AHCY, Adenosylhomocysteinase, Equus caballus

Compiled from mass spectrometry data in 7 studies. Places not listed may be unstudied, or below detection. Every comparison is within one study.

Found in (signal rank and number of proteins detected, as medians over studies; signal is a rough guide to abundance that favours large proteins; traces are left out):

- superficial digital flexor tendon | #230 of 4600 (1 study)
- common digital extensor tendon | #230 of 3800 (1 study)
- articular cartilage | #210 of 3000 (1 study)
- deep digital flexor tendon | #240 of 3900 (1 study)
- endometrium | #240 of 2000 (1 study)
- myofibroblasts | #320 of 3200 (1 study)
- left atrium | #340 of 2800 (2 studies, 260 to 420)
- right atrium | #400 of 3000 (1 study)
- left ventricle | #470 of 2700 (1 study)
- dental pulp | #410 of 880 (1 study)